Staphylococcus aureus SAOUHSC_00749 (Fe/B12 periplasmic-binding domain-containing protein)

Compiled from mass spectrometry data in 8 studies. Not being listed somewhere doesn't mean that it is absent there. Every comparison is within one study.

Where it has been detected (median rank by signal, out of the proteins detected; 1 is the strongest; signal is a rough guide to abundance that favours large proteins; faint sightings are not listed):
  cultured cells; no. 520 of 1500 (6 studies, 220 to 810)

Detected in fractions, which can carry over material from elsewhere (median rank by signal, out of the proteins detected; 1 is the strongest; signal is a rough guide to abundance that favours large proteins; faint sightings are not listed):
  cultured cells, cell surface; no. 160 of 750 (1 study)

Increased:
  monensin-resistant mutant 2 vs susceptible parent strain, in Staphylococcus aureus USA300 JE2 strains grown in Mueller-Hinton broth: 1.9× (n=2)
  monensin-resistant mutant 3 vs susceptible parent strain, in Staphylococcus aureus USA300 JE2 strains grown in Mueller-Hinton broth: 2.3× (n=2)
  0.39 µM I16 vs DMSO, exponential phase, in Staphylococcus aureus NCTC 8325 cultures in exponential growth phase: 1.9× (n=3)
  3.13 µM I16 vs DMSO, exponential phase, in Staphylococcus aureus NCTC 8325 cultures in exponential growth phase: 2.6× (n=3)
  0.39 µM I16 vs DMSO, stationary phase, in Staphylococcus aureus NCTC 8325 cultures in stationary growth phase: 1.8× (n=3)
  3.13 µM I16 vs DMSO, stationary phase, in Staphylococcus aureus NCTC 8325 cultures in stationary growth phase: 1.9× (n=3)

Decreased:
  ciprofloxacin-resistant vs ciprofloxacin-sensitive strain, both in TSB medium, in ciprofloxacin-resistant Staphylococcus aureus (strain NCTC 8325 background) vs ciprofloxacin-sensitive Staphylococcus aureus (strain NCTC 8325 background): 2.1× (n=3)

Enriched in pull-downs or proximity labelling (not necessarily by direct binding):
  iBynePOX probe pull-down vs DMSO control pull-down, in streptavidin pull-downs of desthiobiotin-clicked proteins from Staphylococcus aureus NCTC 8325 cells: 2× (n=3)